Lactotransferrin (LTF), Felis catus [A0ABI7ZHK1]

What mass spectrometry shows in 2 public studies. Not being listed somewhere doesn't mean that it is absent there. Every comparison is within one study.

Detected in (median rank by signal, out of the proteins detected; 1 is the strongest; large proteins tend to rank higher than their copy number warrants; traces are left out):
• urine — #42 of 200 (1 study)
• renal medulla — #320 of 2400 (1 study)
• renal cortex — #570 of 2600 (1 study)